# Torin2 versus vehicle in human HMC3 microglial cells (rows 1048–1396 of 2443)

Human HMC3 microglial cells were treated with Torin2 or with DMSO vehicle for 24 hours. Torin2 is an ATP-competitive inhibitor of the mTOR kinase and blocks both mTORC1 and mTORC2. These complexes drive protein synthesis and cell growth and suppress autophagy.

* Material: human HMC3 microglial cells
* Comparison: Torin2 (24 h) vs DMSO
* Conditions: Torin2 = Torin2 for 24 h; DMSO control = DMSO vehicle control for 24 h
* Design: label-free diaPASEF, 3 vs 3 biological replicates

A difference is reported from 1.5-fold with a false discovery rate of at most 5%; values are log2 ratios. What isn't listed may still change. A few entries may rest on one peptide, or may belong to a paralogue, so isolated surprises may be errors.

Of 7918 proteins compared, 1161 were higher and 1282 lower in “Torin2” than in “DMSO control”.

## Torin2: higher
CCDC127 (Coiled-coil domain-containing protein 127): +0.9, 3/3 agree; PSEN1 (Presenilin-1): +0.9, 3/3 agree; LDAH (Lipid droplet-associated hydrolase): +0.9, 3/3 agree; PCK2 (Phosphoenolpyruvate carboxykinase [GTP], mitochondrial): +0.9, 3/3 agree; MAP1LC3B2/MAP1LC3B (Microtubule-associated protein 1 light chain 3 beta 2): +0.9, 3/3 agree; TMEM41B (Transmembrane protein 41B): +0.9, 3/3 agree; ATP5ME (ATP synthase F(0) complex subunit e, mitochondrial): +0.9, 3/3 agree; PPA2 (Inorganic pyrophosphatase 2, mitochondrial): +0.9, 3/3 agree; KIF20A (Kinesin-like protein KIF20A): +0.9, 3/3 agree.
ZSWIM8 (Zinc finger SWIM domain-containing protein 8): +0.9, 3/3 agree; GAR1 (H/ACA ribonucleoprotein complex subunit 1): +0.9, 3/3 agree; TTC17 (Tetratricopeptide repeat protein 17): +0.9, 3/3 agree; THNSL1 (Threonine synthase-like 1): +0.9, 3/3 agree; FXN (Frataxin, mitochondrial): +0.9, 3/3 agree; ACADS (Short-chain specific acyl-CoA dehydrogenase, mitochondrial): +0.9, 3/3 agree; CISD3 (CDGSH iron-sulfur domain-containing protein 3, mitochondrial): +0.9, 3/3 agree; TSFM (Elongation factor Ts, mitochondrial): +0.9, 3/3 agree; UQCC1 (Ubiquinol-cytochrome c reductase complex assembly factor 1): +0.9, 3/3 agree.
PEDS1 (Plasmanylethanolamine desaturase 1): +0.9, 3/3 agree; SYNGR2 (Synaptogyrin-2): +0.9, 3/3 agree; GJA1 (Gap junction alpha-1 protein): +0.9, 3/3 agree; MRPL50 (Large ribosomal subunit protein mL50): +0.9, 3/3 agree; AFG2B (ATPase family gene 2 protein homolog B): +0.9, 3/3 agree; DGCR2 (Integral membrane protein DGCR2/IDD): +0.9, 3/3 agree; PET117 (Protein PET117 homolog, mitochondrial): +0.9, 3/3 agree; LGR4 (Leucine-rich repeat-containing G-protein coupled receptor 4): +0.9, 3/3 agree; ZNF740 (Zinc finger protein 740): +0.9, 3/3 agree.
ABHD11 (sn-1-specific diacylglycerol lipase ABHD11): +0.9, 3/3 agree; UBE2B (Ubiquitin-conjugating enzyme E2 B): +0.9, 3/3 agree; IRF1/IRF2 (Interferon regulatory factor 1): +0.9, 3/3 agree; LYSMD3 (LysM and putative peptidoglycan-binding domain-containing protein 3): +0.9, 3/3 agree; DLD (Dihydrolipoyl dehydrogenase, mitochondrial): +0.9, 3/3 agree; CRAT (Carnitine O-acetyltransferase): +0.9, 3/3 agree; ZNF146 (Zinc finger protein OZF): +0.9, 3/3 agree; PGS1 (CDP-diacylglycerol--glycerol-3-phosphate 3-phosphatidyltransferase, mitochondrial): +0.9, 3/3 agree; ACADSB (Short/branched chain specific acyl-CoA dehydrogenase, mitochondrial): +0.9, 3/3 agree.
IDH3A (Isocitrate dehydrogenase [NAD] subunit alpha, mitochondrial): +0.9, 3/3 agree; RAB43 (Ras-related protein Rab-43): +0.9, 3/3 agree; PDHA1 (Pyruvate dehydrogenase E1 component subunit alpha, somatic form, mitochondrial): +0.9, 3/3 agree; PHF1 (PHD finger protein 1): +0.9, 3/3 agree; HDHD5 (Haloacid dehalogenase-like hydrolase domain-containing 5): +0.9, 3/3 agree; DYNLL2 (Dynein light chain 2, cytoplasmic): +0.9, 3/3 agree; NADK2 (NAD kinase 2, mitochondrial): +0.9, 3/3 agree; TFB2M (Dimethyladenosine transferase 2, mitochondrial): +0.9, 3/3 agree; MRRF (Ribosome-recycling factor, mitochondrial): +0.9, 3/3 agree.
NDUFAB1 (Acyl carrier protein, mitochondrial): +0.9, 3/3 agree; FDX2 (Ferredoxin-2, mitochondrial): +0.9, 3/3 agree; MT-CO2 (Cytochrome c oxidase subunit 2): +0.9, 3/3 agree; SMIM20 (Small integral membrane protein 20): +0.9, 3/3 agree; TMX3 (Protein disulfide-isomerase TMX3): +0.9, 3/3 agree; MRPL46 (Large ribosomal subunit protein mL46): +0.9, 3/3 agree; IGFBP4 (Insulin-like growth factor-binding protein 4): +0.9, 3/3 agree; AHNAK2 (Protein AHNAK2): +0.9, 3/3 agree; SARS2 (Serine--tRNA ligase, mitochondrial): +0.9, 3/3 agree.
MTG2 (Mitochondrial ribosome-associated GTPase 2): +0.9, 3/3 agree; CLPP (ATP-dependent Clp protease proteolytic subunit, mitochondrial): +0.9, 3/3 agree; ATP5F1E/ATP5F1EP2 (ATP synthase F(1) complex subunit epsilon, mitochondrial): +0.9, 3/3 agree; LRIT3 (Leucine-rich repeat, immunoglobulin-like domain and transmembrane domain-containing protein 3): +0.9, 3/3 agree; MCCC1 (Methylcrotonoyl-CoA carboxylase subunit alpha, mitochondrial): +0.8, 3/3 agree; SP100/SP140L (Nuclear autoantigen Sp-100): +0.8, 3/3 agree; PDCD1LG2 (Programmed cell death 1 ligand 2): +0.8, 3/3 agree; SLC25A19 (Mitochondrial thiamine pyrophosphate carrier): +0.8, 3/3 agree; RHOB (Rho-related GTP-binding protein RhoB): +0.8, 3/3 agree.
ATP6V0C (V-type proton ATPase 16 kDa proteolipid subunit c): +0.8, 3/3 agree; AK4 (Adenylate kinase 4, mitochondrial): +0.8, 3/3 agree; NAXD (ATP-dependent (S)-NAD(P)H-hydrate dehydratase): +0.8, 3/3 agree; LARS2 (Leucine--tRNA ligase, mitochondrial): +0.8, 3/3 agree; MPV17L2 (Mpv17-like protein 2): +0.8, 3/3 agree; C8orf82 (UPF0598 protein C8orf82): +0.8, 3/3 agree; DHTKD1 (2-oxoadipate dehydrogenase complex component E1): +0.8, 3/3 agree; AASS (Alpha-aminoadipic semialdehyde synthase, mitochondrial): +0.8, 3/3 agree; CYB5B (Cytochrome b5 type B): +0.8, 3/3 agree.
FIS1 (Mitochondrial fission 1 protein): +0.8, 3/3 agree; CYB5D2 (Neuferricin): +0.8, 3/3 agree; OSGEPL1 (tRNA N6-adenosine threonylcarbamoyltransferase, mitochondrial): +0.8, 3/3 agree; DCAKD (Dephospho-CoA kinase domain-containing protein): +0.8, 3/3 agree; MMAB (Corrinoid adenosyltransferase MMAB): +0.8, 3/3 agree; EHBP1L1 (EH domain-binding protein 1-like protein 1): +0.8, 3/3 agree; LSG1 (Large subunit GTPase 1 homolog): +0.8, 3/3 agree; NEMP1 (Nuclear envelope integral membrane protein 1): +0.8, 3/3 agree; PGRMC2 (Membrane-associated progesterone receptor component 2): +0.8, 3/3 agree.
CMC1 (COX assembly mitochondrial protein homolog): +0.8, 3/3 agree; ATAD1 (Outer mitochondrial transmembrane helix translocase): +0.8, 3/3 agree; RAB24 (Ras-related protein Rab-24): +0.8, 3/3 agree; MTERF4 (Transcription termination factor 4, mitochondrial): +0.8, 3/3 agree; CAV2 (Caveolin-2): +0.8, 3/3 agree; PDHB (Pyruvate dehydrogenase E1 component subunit beta, mitochondrial): +0.8, 3/3 agree; ALKBH3 (Alpha-ketoglutarate-dependent dioxygenase alkB homolog 3): +0.8, 2/2 agree; MRPS12 (Small ribosomal subunit protein uS12m): +0.8, 3/3 agree; BCL2L11 (Bcl-2-like protein 11): +0.8, 3/3 agree.
PCBD2 (Pterin-4-alpha-carbinolamine dehydratase 2): +0.8, 3/3 agree; FOXRED1 (FAD-dependent oxidoreductase domain-containing protein 1): +0.8, 3/3 agree; MXRA7 (Matrix-remodeling-associated protein 7): +0.8, 3/3 agree; MPDU1 (Mannose-P-dolichol utilization defect 1 protein): +0.8, 3/3 agree; B3GAT3 (Galactosylgalactosylxylosylprotein 3-beta-glucuronosyltransferase 3): +0.8, 3/3 agree; LAMTOR2 (Ragulator complex protein LAMTOR2): +0.8, 3/3 agree; WARS2 (Tryptophan--tRNA ligase, mitochondrial): +0.8, 3/3 agree; SLC67A1 (Solute carrier family 67 member A1): +0.8, 3/3 agree; RAB33B (Ras-related protein Rab-33B): +0.8, 3/3 agree.
HSPA9 (Stress-70 protein, mitochondrial): +0.8, 3/3 agree; GALNT7 (N-acetylgalactosaminyltransferase 7): +0.8, 3/3 agree; UQCRFS1 (Cytochrome b-c1 complex subunit Rieske, mitochondrial): +0.8, 3/3 agree; DBT (Lipoamide acyltransferase component of branched-chain alpha-keto acid dehydrogenase complex, mitochondrial): +0.8, 3/3 agree; LRPPRC (Leucine-rich PPR motif-containing protein, mitochondrial): +0.8, 3/3 agree; PDF (Peptide deformylase, mitochondrial): +0.8, 3/3 agree; CLCN6 (H(+)/Cl(-) exchange transporter 6): +0.8, 3/3 agree; IKZF5 (Zinc finger protein Pegasus): +0.8, 3/3 agree; CD274 (Programmed cell death 1 ligand 1): +0.8, 3/3 agree.
NDUFV2 (NADH dehydrogenase [ubiquinone] flavoprotein 2, mitochondrial): +0.8, 3/3 agree; LONP1 (Lon protease homolog, mitochondrial): +0.8, 3/3 agree; ELK3 (ETS domain-containing protein Elk-3): +0.8, 3/3 agree; POLG (DNA polymerase subunit gamma-1): +0.8, 3/3 agree; MRPL13 (Large ribosomal subunit protein uL13m): +0.8, 3/3 agree; GCDH (Glutaryl-CoA dehydrogenase, mitochondrial): +0.8, 3/3 agree; RALA/RALB (Ras-related protein Ral-A): +0.8, 3/3 agree; SUSD6 (Sushi domain-containing protein 6): +0.8, 3/3 agree; ALDH1B1 (Aldehyde dehydrogenase X, mitochondrial): +0.8, 3/3 agree.
RMND1 (Required for meiotic nuclear division protein 1 homolog): +0.8, 3/3 agree; SLC39A6 (Zinc transporter ZIP6): +0.8, 3/3 agree; ALDH7A1 (Alpha-aminoadipic semialdehyde dehydrogenase): +0.8, 3/3 agree; AMOT/AMOTL1 (Angiomotin): +0.8, 3/3 agree; FH (Fumarate hydratase, mitochondrial): +0.8, 3/3 agree; NDUFAF2 (NADH dehydrogenase [ubiquinone] 1 alpha subcomplex assembly factor 2): +0.8, 3/3 agree; MACROH2A2 (Core histone macro-H2A.2): +0.8, 3/3 agree; MRPL44 (Large ribosomal subunit protein mL44): +0.8, 3/3 agree; GOLGA3 (Golgin subfamily A member 3): +0.8, 3/3 agree.
IGF1R (Insulin-like growth factor 1 receptor): +0.8, 3/3 agree; MCAT (Malonyl-CoA-acyl carrier protein transacylase, mitochondrial): +0.8, 3/3 agree; NIT1 (Deaminated glutathione amidase): +0.8, 3/3 agree; NT5E (5'-nucleotidase): +0.8, 3/3 agree; HMOX1 (Heme oxygenase 1): +0.8, 3/3 agree; RAB3A (Ras-related protein Rab-3A): +0.8, 3/3 agree; RHBDF2 (Inactive rhomboid protein 2): +0.8, 3/3 agree; ELF1 (ETS-related transcription factor Elf-1): +0.8, 3/3 agree; SHMT2 (Serine hydroxymethyltransferase, mitochondrial): +0.8, 3/3 agree.
STX17 (Syntaxin-17): +0.8, 3/3 agree; SGSM2 (Small G protein signaling modulator 2): +0.8, 3/3 agree; HMGN1 (Non-histone chromosomal protein HMG-14): +0.8, 3/3 agree; DHRS7B (Dehydrogenase/reductase SDR family member 7B): +0.8, 3/3 agree; MRPS25 (Small ribosomal subunit protein mS25): +0.8, 3/3 agree; CDCP1 (CUB domain-containing protein 1): +0.8, 3/3 agree; PLAT (Tissue-type plasminogen activator): +0.8, 3/3 agree; ABHD4 ((Lyso)-N-acylphosphatidylethanolamine lipase): +0.8, 3/3 agree; EI24 (Etoposide-induced protein 2.4 homolog): +0.8, 3/3 agree.
ACTR6 (Actin-related protein 6): +0.8, 3/3 agree; TPX2 (Targeting protein for Xklp2): +0.8, 3/3 agree; TRAP1 (Heat shock protein 75 kDa, mitochondrial): +0.8, 3/3 agree; RHOT2 (Mitochondrial Rho GTPase 2): +0.8, 3/3 agree; SPCS3 (Signal peptidase complex subunit 3): +0.8, 3/3 agree; BET1L (BET1-like protein): +0.8, 3/3 agree; TBRG4 (FAST kinase domain-containing protein 4): +0.8, 3/3 agree; F2R (Proteinase-activated receptor 1): +0.8, 3/3 agree; NDUFAF7 (Protein arginine methyltransferase NDUFAF7, mitochondrial): +0.8, 3/3 agree.
SIGMAR1 (Sigma non-opioid intracellular receptor 1): +0.8, 3/3 agree; PHAF1 (Phagosome assembly factor 1): +0.8, 3/3 agree; RNF170 (E3 ubiquitin-protein ligase RNF170): +0.8, 3/3 agree; CSGALNACT2 (Chondroitin sulfate N-acetylgalactosaminyltransferase 2): +0.8, 3/3 agree; ACADM (Medium-chain specific acyl-CoA dehydrogenase, mitochondrial): +0.8, 3/3 agree; SLC38A9 (Neutral amino acid transporter 9): +0.8, 3/3 agree; OXSM (3-oxoacyl-[acyl-carrier-protein] synthase, mitochondrial): +0.8, 3/3 agree; ENPP4 (Bis(5'-adenosyl)-triphosphatase ENPP4): +0.8, 3/3 agree; LACTB (Serine beta-lactamase-like protein LACTB, mitochondrial): +0.8, 3/3 agree.
TMCC1 (Transmembrane and coiled-coil domains protein 1): +0.8, 3/3 agree; TMEM201 (Transmembrane protein 201): +0.8, 3/3 agree; CD70 (CD70 antigen): +0.8, 3/3 agree; ERAP1 (Endoplasmic reticulum aminopeptidase 1): +0.8, 3/3 agree; EIF2AK3 (Eukaryotic translation initiation factor 2-alpha kinase 3): +0.8, 3/3 agree; MRPL58 (Large ribosomal subunit protein mL62): +0.8, 3/3 agree; MAZ/VEZF1/PATZ1 (Myc-associated zinc finger protein): +0.8, 3/3 agree; RB1CC1 (RB1-inducible coiled-coil protein 1): +0.8, 3/3 agree; TMED5 (Transmembrane emp24 domain-containing protein 5): +0.8, 3/3 agree.
TRNT1 (CCA tRNA nucleotidyltransferase 1, mitochondrial): +0.8, 3/3 agree; ERLIN2 (Erlin-2): +0.8, 3/3 agree; UGGT2/UGGT1 (UDP-glucose:glycoprotein glucosyltransferase 2): +0.8, 3/3 agree; CNPY4 (Protein canopy homolog 4): +0.8, 3/3 agree.

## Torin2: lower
MAEA (E3 ubiquitin-protein transferase MAEA): -0.9, 3/3 agree; RHPN2 (Rhophilin-2): -0.9, 3/3 agree; PHLDB1 (Pleckstrin homology-like domain family B member 1): -0.9, 3/3 agree; SAE1 (SUMO-activating enzyme subunit 1): -0.9, 3/3 agree; CDC42EP2 (Cdc42 effector protein 2): -0.9, 3/3 agree; SEPTIN2 (Septin-2): -0.9, 3/3 agree; IQSEC1 (IQ motif and SEC7 domain-containing protein 1): -0.9, 3/3 agree; IL10RB (Interleukin-10 receptor subunit beta): -0.9, 3/3 agree; TUBB2A/TUBB2B (Tubulin beta-2A chain): -0.9, 3/3 agree; LUZP1 (Leucine zipper protein 1): -0.9, 3/3 agree; ANXA11 (Annexin A11): -0.9, 3/3 agree; FBXW11 (F-box/WD repeat-containing protein 11): -0.9, 3/3 agree; C1orf198 (Uncharacterized protein C1orf198): -0.9, 3/3 agree; SSU72 (RNA polymerase II subunit A C-terminal domain phosphatase SSU72): -0.9, 3/3 agree; FAM210B (Protein FAM210B, mitochondrial): -0.9, 3/3 agree; SRPK2/SRPK1 (SRSF protein kinase 2): -0.9, 3/3 agree; FLYWCH2 (FLYWCH family member 2): -0.9, 3/3 agree; ARPP19 (cAMP-regulated phosphoprotein 19): -0.9, 3/3 agree; KIAA1549 (UPF0606 protein KIAA1549): -0.9, 3/3 agree; NAA25 (N-alpha-acetyltransferase 25, NatB auxiliary subunit): -0.9, 3/3 agree; MT1X (Metallothionein-1X): -0.9, 3/3 agree; HMBOX1 (Homeobox-containing protein 1): -0.9, 3/3 agree; HDDC3 (Guanosine-3',5'-bis(diphosphate) 3'-pyrophosphohydrolase MESH1): -0.9, 3/3 agree; MED25 (Mediator of RNA polymerase II transcription subunit 25): -0.9, 3/3 agree; GID8 (Glucose-induced degradation protein 8 homolog): -0.9, 3/3 agree; ZNF143 (Zinc finger protein 143): -0.9, 3/3 agree; ATG7 (Ubiquitin-like modifier-activating enzyme ATG7): -0.9, 3/3 agree; DPYSL4 (Dihydropyrimidinase-related protein 4): -0.9, 3/3 agree; L1CAM (Neural cell adhesion molecule L1): -0.9, 3/3 agree.
FAM199X (Protein FAM199X): -0.9, 3/3 agree; JPT2 (Jupiter microtubule associated homolog 2): -0.9, 3/3 agree; NMT1 (Glycylpeptide N-tetradecanoyltransferase 1): -0.9, 3/3 agree; EIF2A (Eukaryotic translation initiation factor 2A): -0.9, 3/3 agree; RPL35 (Large ribosomal subunit protein uL29): -0.9, 3/3 agree; GPN3 (GPN-loop GTPase 3): -0.9, 3/3 agree; CHD8 (Chromodomain-helicase-DNA-binding protein 8): -0.9, 3/3 agree; SKA1 (SKA complex subunit 1): -0.9, 3/3 agree; ANKRD17 (Ankyrin repeat domain-containing protein 17): -0.9, 3/3 agree; WAC (WW domain-containing adapter protein with coiled-coil): -0.9, 3/3 agree; CIBAR1 (CBY1-interacting BAR domain-containing protein 1): -0.9, 3/3 agree; CEP85 (Centrosomal protein of 85 kDa): -0.9, 3/3 agree; SEMA7A (Semaphorin-7A): -0.9, 3/3 agree; ATXN1 (Ataxin-1): -0.9, 3/3 agree; SIRT1 (NAD-dependent protein deacetylase sirtuin-1): -0.9, 3/3 agree; ISYNA1 (Inositol-3-phosphate synthase 1): -0.9, 3/3 agree; TWSG1 (Twisted gastrulation protein homolog 1): -0.9, 3/3 agree; POLR3B (DNA-directed RNA polymerase III subunit RPC2): -0.9, 3/3 agree; RGS10 (Regulator of G-protein signaling 10): -0.9, 3/3 agree; RPL36A/RPL36AL (Large ribosomal subunit protein eL42): -0.9, 3/3 agree; UBA2 (SUMO-activating enzyme subunit 2): -0.9, 3/3 agree; ALDH16A1 (Aldehyde dehydrogenase family 16 member A1): -0.9, 3/3 agree; HELZ (Probable helicase with zinc finger domain): -0.9, 3/3 agree; KIF4A (Chromosome-associated kinesin KIF4A): -0.9, 3/3 agree; NOB1 (RNA-binding protein NOB1): -0.9, 3/3 agree; ALAD (Delta-aminolevulinic acid dehydratase): -0.9, 3/3 agree; PDLIM5 (PDZ and LIM domain protein 5): -0.9, 3/3 agree; EIF4G3/EIF4G1 (Eukaryotic translation initiation factor 4 gamma 3): -0.9, 3/3 agree; FHIP2B (FHF complex subunit HOOK-interacting protein 2B): -0.9, 3/3 agree.
CDT1 (DNA replication factor Cdt1): -0.9, 3/3 agree; COL8A1 (Collagen alpha-1(VIII) chain): -0.9, 3/3 agree; UBASH3A (Ubiquitin-associated and SH3 domain-containing protein A): -0.9, 3/3 agree; NRDC (Nardilysin): -0.9, 3/3 agree; ABHD14A (Protein ABHD14A): -0.9, 3/3 agree; SEPTIN7 (Septin-7): -0.9, 3/3 agree; RNF25 (E3 ubiquitin-protein ligase RNF25): -0.9, 3/3 agree; PPP1R12C (Protein phosphatase 1 regulatory subunit 12C): -0.9, 3/3 agree; LIMS1/LIMS2 (LIM and senescent cell antigen-like-containing domain protein 1): -0.9, 3/3 agree; SHROOM1 (Protein Shroom1): -0.9, 3/3 agree; CDK10 (Cyclin-dependent kinase 10): -0.9, 3/3 agree; GIGYF2 (GRB10-interacting GYF protein 2): -0.9, 3/3 agree; KMT2C (Histone-lysine N-methyltransferase 2C): -0.9, 3/3 agree; CHMP5 (Charged multivesicular body protein 5): -0.9, 3/3 agree; RRBP1 (Ribosome-binding protein 1): -0.9, 3/3 agree; CARM1 (Histone-arginine methyltransferase CARM1): -0.9, 3/3 agree; GLI2 (Zinc finger protein GLI2): -0.9, 3/3 agree; MIF (Macrophage migration inhibitory factor): -0.9, 3/3 agree; PXDC1 (PX domain-containing protein 1): -0.9, 3/3 agree; PRKD3/CDKL3/PRKD2 (Serine/threonine-protein kinase D3): -0.9, 3/3 agree; ATM (Serine-protein kinase ATM): -0.9, 3/3 agree; MED29 (Mediator of RNA polymerase II transcription subunit 29): -0.9, 3/3 agree; RAD17 (Cell cycle checkpoint protein RAD17): -0.9, 3/3 agree; NAE1 (NEDD8-activating enzyme E1 regulatory subunit): -0.9, 3/3 agree; ELP5 (Elongator complex protein 5): -0.9, 3/3 agree; TMSB10 (Thymosin beta-10): -0.9, 3/3 agree; PCDHGC3/PCDHGA11 (Protocadherin gamma-C3): -0.9, 3/3 agree; BCCIP (BRCA2 and CDKN1A-interacting protein): -0.9, 3/3 agree; EIF2D (Eukaryotic translation initiation factor 2D): -0.9, 3/3 agree.
RPS24 (Small ribosomal subunit protein eS24): -0.9, 3/3 agree; BCL9L (B-cell CLL/lymphoma 9-like protein): -0.9, 3/3 agree; CNN2 (Calponin-2): -0.9, 3/3 agree; MASTL (Serine/threonine-protein kinase greatwall): -0.9, 3/3 agree; RUNDC1 (RUN domain-containing protein 1): -0.9, 3/3 agree; METTL26 (Methyltransferase-like 26): -0.9, 3/3 agree; MTM1 (Myotubularin): -0.9, 3/3 agree; SORBS3 (Vinexin): -0.9, 3/3 agree; UBE2J1 (Ubiquitin-conjugating enzyme E2 J1): -0.9, 3/3 agree; USP16 (Ubiquitin carboxyl-terminal hydrolase 16): -0.9, 3/3 agree; MLX (Max-like protein X): -0.9, 3/3 agree; PIP4K2A (Phosphatidylinositol 5-phosphate 4-kinase type-2 alpha): -0.9, 3/3 agree; HEATR6 (HEAT repeat-containing protein 6): -0.9, 3/3 agree; BRK1 (Protein BRICK1): -0.9, 3/3 agree; DCAF6 (DDB1- and CUL4-associated factor 6): -0.9, 3/3 agree; MEX3D (RNA-binding protein MEX3D): -0.9, 3/3 agree; HECTD1 (E3 ubiquitin-protein ligase HECTD1): -0.9, 3/3 agree; JMJD1C (Probable JmjC domain-containing histone demethylation protein 2C): -0.9, 3/3 agree; GABARAP (Gamma-aminobutyric acid receptor-associated protein): -0.9, 3/3 agree; SMAD5 (Mothers against decapentaplegic homolog 5): -0.9, 3/3 agree; UCK1 (Uridine-cytidine kinase 1): -0.9, 2/2 agree; LZTS3 (Leucine zipper putative tumor suppressor 3): -0.9, 3/3 agree; SCOC (Short coiled-coil protein): -0.9, 3/3 agree; BAG4 (BAG family molecular chaperone regulator 4): -0.9, 3/3 agree; TIMP1 (Metalloproteinase inhibitor 1): -0.9, 3/3 agree; SPC24 (Kinetochore protein Spc24): -0.9, 3/3 agree; CFDP1 (Craniofacial development protein 1): -0.9, 3/3 agree; RANBP3 (Ran-binding protein 3): -0.9, 3/3 agree; RPS6KB2 (Ribosomal protein S6 kinase beta-2): -0.9, 3/3 agree.
PATZ1 (POZ-, AT hook-, and zinc finger-containing protein 1): -0.9, 3/3 agree; GEN1 (Flap endonuclease GEN homolog 1): -0.9, 3/3 agree; MTMR1 (Phosphatidylinositol-3-phosphate phosphatase MTMR1): -0.9, 3/3 agree; KCMF1 (E3 ubiquitin-protein ligase KCMF1): -0.9, 3/3 agree; RPS6KA5 (Ribosomal protein S6 kinase alpha-5): -0.9, 3/3 agree; CLASP1 (CLIP-associating protein 1): -0.9, 3/3 agree; ELP6 (Elongator complex protein 6): -0.9, 3/3 agree; RBL1 (Retinoblastoma-like protein 1): -0.9, 3/3 agree; IGBP1 (Immunoglobulin-binding protein 1): -0.8, 3/3 agree; DBNL (Drebrin-like protein): -0.8, 3/3 agree; METAP2 (Methionine aminopeptidase 2): -0.8, 3/3 agree; CDK12 (Cyclin-dependent kinase 12): -0.8, 3/3 agree; DHX29 (ATP-dependent RNA helicase DHX29): -0.8, 3/3 agree; TCHH (Trichohyalin): -0.8, 3/3 agree; METTL14 (N(6)-adenosine-methyltransferase non-catalytic subunit METTL14): -0.8, 3/3 agree; CAMSAP2 (Calmodulin-regulated spectrin-associated protein 2): -0.8, 3/3 agree; MYH11 (Myosin-11): -0.8, 3/3 agree; FNDC3B (Fibronectin type III domain-containing protein 3B): -0.8, 3/3 agree; RPP25L (Ribonuclease P protein subunit p25-like protein): -0.8, 3/3 agree; PPP1R14B (Protein phosphatase 1 regulatory subunit 14B): -0.8, 3/3 agree; LOXL3 (Lysyl oxidase homolog 3): -0.8, 3/3 agree; FILIP1L (Filamin A-interacting protein 1-like): -0.8, 3/3 agree; TANC2 (Protein TANC2): -0.8, 3/3 agree; FADS2 (Acyl-CoA 6-desaturase): -0.8, 3/3 agree; PRMT3 (Protein arginine N-methyltransferase 3): -0.8, 3/3 agree; MAP7D3 (MAP7 domain-containing protein 3): -0.8, 3/3 agree; LYSMD2 (LysM and putative peptidoglycan-binding domain-containing protein 2): -0.8, 3/3 agree; RTL8C (Retrotransposon Gag-like protein 8C): -0.8, 3/3 agree; VPS25 (Vacuolar protein-sorting-associated protein 25): -0.8, 3/3 agree.
CHMP4B (Charged multivesicular body protein 4b): -0.8, 3/3 agree; SMG7 (Nonsense-mediated mRNA decay factor SMG7): -0.8, 3/3 agree; TSPAN13 (Tetraspanin-13): -0.8, 3/3 agree; COPRS (Coordinator of PRMT5 and differentiation stimulator): -0.8, 3/3 agree; NAGA (Alpha-N-acetylgalactosaminidase): -0.8, 3/3 agree; DLG3 (Disks large homolog 3): -0.8, 3/3 agree; UBAP2L (Ubiquitin-associated protein 2-like): -0.8, 3/3 agree; RAPGEF6 (Rap guanine nucleotide exchange factor 6): -0.8, 3/3 agree; HPF1 (Histone PARylation factor 1): -0.8, 3/3 agree; SEPHS1 (Selenide, water dikinase 1): -0.8, 3/3 agree; PPP2R5B (Serine/threonine-protein phosphatase 2A 56 kDa regulatory subunit beta isoform): -0.8, 3/3 agree; MORC3 (MORC family CW-type zinc finger protein 3): -0.8, 3/3 agree; PCNP (PEST proteolytic signal-containing nuclear protein): -0.8, 3/3 agree; EEF2 (Elongation factor 2): -0.8, 3/3 agree; PEX19 (Peroxisomal biogenesis factor 19): -0.8, 3/3 agree; NRK (Nik-related protein kinase): -0.8, 3/3 agree; SEPTIN5 (Septin-5): -0.8, 3/3 agree; GSK3B (Glycogen synthase kinase-3 beta): -0.8, 3/3 agree; RNF214 (RING finger protein 214): -0.8, 3/3 agree; SEPTIN8 (Septin-8): -0.8, 3/3 agree; CNN1 (Calponin-1): -0.8, 3/3 agree; AGL (Glycogen debranching enzyme): -0.8, 3/3 agree; EIF3D (Eukaryotic translation initiation factor 3 subunit D): -0.8, 3/3 agree; RPS29 (Small ribosomal subunit protein uS14): -0.8, 3/3 agree; CIC (Protein capicua homolog): -0.8, 3/3 agree; DIAPH3 (Protein diaphanous homolog 3): -0.8, 3/3 agree; BIN1/AMPH (Myc box-dependent-interacting protein 1): -0.8, 3/3 agree; NAA15 (N-alpha-acetyltransferase 15, NatA auxiliary subunit): -0.8, 3/3 agree; CCNL2 (Cyclin-L2): -0.8, 3/3 agree.